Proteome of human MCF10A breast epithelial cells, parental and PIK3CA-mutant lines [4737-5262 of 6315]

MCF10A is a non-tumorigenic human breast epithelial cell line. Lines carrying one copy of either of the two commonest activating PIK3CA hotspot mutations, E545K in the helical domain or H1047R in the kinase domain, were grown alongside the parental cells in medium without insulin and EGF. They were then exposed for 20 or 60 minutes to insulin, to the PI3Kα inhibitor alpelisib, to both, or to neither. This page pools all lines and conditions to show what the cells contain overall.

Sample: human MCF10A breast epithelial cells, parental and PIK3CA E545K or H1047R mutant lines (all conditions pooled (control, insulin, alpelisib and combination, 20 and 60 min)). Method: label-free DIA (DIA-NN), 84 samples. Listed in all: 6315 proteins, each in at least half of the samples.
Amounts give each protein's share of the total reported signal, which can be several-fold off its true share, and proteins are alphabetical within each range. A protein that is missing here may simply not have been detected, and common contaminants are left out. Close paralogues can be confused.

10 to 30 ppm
• AAK1
• ABRAXAS2
• ACTR5
• AK6
• ANKZF1
• ARB2A
• ARHGAP17
• ARHGAP21
• ARHGEF5
• ARL3
• ASL
• ATAD2B
• ATP9A
• AXL
• CCDC80
• CDC42BPA
• CENPV
• CHCHD10
• CIC
• CNOT7
• COL6A1
• CREBBP
• CUTC
• CYFIP2
• CYP4B1
• CYP4F11
• DNAAF5
• E2F4
• EFL1
• EFNB3
• ELOVL5
• ERCC6
• EXT2
• FAM111A
• FAM234A
• FBXO28
• FGFR1OP2
• FHOD1
• FUCA2
• GGPS1
• GNAO1
• HPSE
• ICAM1
• IGSF9
• IMMP2L
• IRX2
• KCTD12
• KDM5A
• KIF1C
• KRTCAP3
• LIMS1
• MAFF
• MANBA
• MAP2K2
• MARVELD2
• MED20
• MLLT11
• MON2
• MVB12A
• MYO5C
• NCKIPSD
• NDFIP1
• NEK7
• NFKB2
• NIPA1
• NKAP
• NKTR
• NUSAP1
• ORC4
• PARP14
• PEX1
• PITPNM1
• PITPNM3
• PPM1A
• PPP4R3B
• PPP6R3
• PRR12
• PRXL2C
• PSMG1
• PUM2
• PUS7
• RASA2
• RIC1
• RING1
• RPS6KA4
• RSBN1L
• SCOC
• SIGIRR
• SIRPA
• SLC11A2
• SLC25A32
• SLC27A2
• SLC2A6
• SLC38A10
• SNX33
• SRBD1
• STAP2
• STIM2
• STK3
• SWAP70
• TAF11
• TAF2
• TAOK1
• TMED1
• TMEM59
• TNRC18
• TOM1L1
• TRAPPC1
• TRAPPC6B
• TRIP13
• TRIT1
• TUT1
• UBP1
• USP16
• ZDHHC3
• ZHX2
• ZNF574
• ZZZ3

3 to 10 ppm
• AASDHPPT
• ABCD1
• ACOT11
• ACP6
• ACTR6
• ADCY9
• ADGRE5
• ADIPOR1
• ADRB2
• AFG1L
• AFG2A
• AIF1L
• AKR1C2
• AKT2
• ALG14
• ALKBH7
• AMACR
• AMDHD2
• AMPD2
• ANAPC5
• APBB2
• ARAP1
• ARHGAP10
• ARHGAP23
• ARHGAP35
• ARHGAP5
• ARHGEF37
• ARIH1
• ARL2BP
• ASXL2
• ATF7
• ATG9A
• ATP13A3
• ATP1A2
• ATP6V0A2
• B3GNT2
• B4GALT4
• BAG4
• BAG5
• BAP1
• BCL11B
• BCL2L12
• BIRC6
• BLZF1
• BMP2K
• BNC1
• BOLA1
• BRAP
• BRD7
• BRMS1L
• C17orf75
• C1orf174
• C1orf43
• C2CD2
• C6orf47
• CALCOCO2
• CAMSAP1
• CARMIL1
• CBL
• CCDC144CP
• CCDC9B
• CCN2
• CCNT2
• CDC26
• CDC42EP1
• CDK17
• CDK2
• CDK5RAP1
• CDYL
• CEP131
• CEP97
• CGAS
• CISD3
• CMC1
• COL4A2
• COL7A1
• COMMD1
• COMMD4
• COMMD5
• COMMD6
• COMMD9
• CORO7
• CPNE2
• CRBN
• CROCC
• CRYAB
• CSNK1G1
• CSRP2
• CTSS
• CXADR
• CYB561
• DCAF5
• DCUN1D3
• DHRS3
• DHX33
• DHX35
• DHX57
• DMXL1
• DNAJB14
• DNAJB4
• DOCK5
• DPH2
• DPP9
• DSE
• DUS3L
• DUSP12
• DUSP3
• DYNLT1
• EIF2AK3
• EIF4E2
• ELAVL2
• ENPP4
• EPB41L4A
• EXTL2
• EYA3
• F3
• FAM120B
• FAM168A
• FAM185A
• FBXL13
• FHIT
• FHL3
• FIG4
• FOXO3
• G6PC3
• GALNS
• GALNT11
• GALNT4
• GBA2
• GK
• GLCE
• GLIPR2
• GMEB1
• GNL1
• GNPTAB
• GNPTG
• GOLT1B
• GON7
• GPC4
• GPC6
• GPN1
• GPR180
• GRAMD1A
• GRAMD2B
• GRIPAP1
• GRK2
• GRTP1
• GSDMC
• GSE1
• GTF2E1
• HDDC2
• HEATR5A
• HELZ2
• HERC1
• HGH1
• HLA-F
• HLTF
• HOMER1
• HSCB
• HTT
• IFITM3
• IFRD2
• IL1RAP
• ILKAP
• INO80E
• INPP5A
• IPO11
• ISG15
• ITPK1
• ITPKC
• ITSN1
• KDM4B
• KDM5B
• KDM6A
• KIAA0319L
• KIAA1191
• KIF13B
• KIF3A
• KIN
• KMT2B
• LETMD1
• LGALSL
• LIG4
• LMBR1
• LSM1
• LZTFL1
• LZTR1
• MAN2B2
• MAP1S
• MAP2
• MAP2K3
• MAP4K5
• MCAM
• MCRIP1
• MED19
• MED29
• MED8
• METTL14
• METTL8
• MFGE8
• MFSD8
• MGAT4B
• MICALL2
• MIER1
• MINPP1
• MOB2
• MOCOS
• MPDZ
• MRI1
• MROH1
• MSL1
• MTG2
• MTMR10
• MTMR2
• MTRF1L
• MTSS1
• MZT1
• NAA30
• NCAPG
• NDFIP2
• NECAP1
• NEDD1
• NFKBIB
• NHSL1
• NPEPL1
• NR1H2
• NRBP1
• NSL1
• NSMCE4A
• NUP42
• OPLAH
• OTUD6B
• OXR1
• P3H3
• P4HTM
• PACC1
• PACS1
• PANX1
• PAQR7
• PARP9
• PCNT
• PFAS
• PFKFB2
• PGS1
• PHC3
• PHF21A
• PHF8
• PHKA1
• PHLDB1
• PI4K2B
• PIGN
• PIP4K2B
• PITPNA
• PLA2G15
• PLAUR
• PLCD1
• PLEKHH3
• POLD4
• PPIL2
• PPP1R12C
• PPP1R21
• PPP3CC
• PPT2
• PRDM10
• PRIM1
• PRPS2
• PRRC2B
• PSMD10
• PSTPIP2
• PTCD2
• PTGS2
• PTK2B
• PTPN12
• RAB7B
• RALGAPA2
• RAPGEF6
• RARG
• RASA3
• RASAL1
• RETREG2
• RFXAP
• RIOK3
• RIOX2
• RIPK4
• RMDN2
• RNASEH2A
• RNF14
• RNGTT
• RPS6KA3
• RPS6KB1
• RRM2B
• RSRC1
• RTF2
• RUNX1
• RXRB
• SAMD4B
• SCLY
• SCNN1G
• SCYL1
• SENP2
• SERINC3
• SERPINB8
• SETD7
• SETX
• SFXN2
• SH3TC1
• SIRT6
• SLC25A51
• SLC35B1
• SLC41A3
• SLC43A2
• SLC4A11
• SLC6A15
• SLFN5
• SMAD1
• SMARCAL1
• SNF8
• SNX7
• SNX8
• SORT1
• SPART
• SPTY2D1
• SREBF2
• SRGAP2
• SS18
• SSBP2
• STAMBP
• STK10
• STK32C
• STON2
• STRIP2
• SUGCT
• SUPT7L
• SYNPO
• SYTL4
• SZT2
• TADA1
• TAF4
• TAF8
• TBC1D2
• TBC1D23
• TBP
• TEFM
• TEX2
• TIMM10B
• TIMP1
• TLCD3A
• TLK2
• TMCC3
• TMCO3
• TMEM35B
• TMEM63A
• TMEM9
• TNFRSF10A
• TNFRSF10D
• TNS3
• TP53BP2
• TPRKB
• TPRN
• TRAPPC10
• TRAPPC13
• TRIM11
• TRPV4
• TSEN34
• TSPAN13
• TTC17
• TUFT1
• TUT7
• TXNL4A
• UBE4B
• UBL3
• UGT8
• UNC13D
• USF1
• USP19
• UXT
• VCPIP1
• VEZT
• VIPAS39
• VPS13D
• VPS25
• VPS36
• VPS37B
• VPS37C
• WASF1
• WASHC3
• WDFY2
• WDR13
• WDR41
• WDR47
• WDR6
• WDR83
• WDTC1
• WIPF2
• WWOX
• YRDC
• ZBTB21
• ZBTB33
• ZBTB38
• ZCCHC17
• ZDHHC6
• ZFHX3
• ZMYND11
• ZNF385A
• ZNF462
• ZNF644
• ZNF830
• ZSWIM8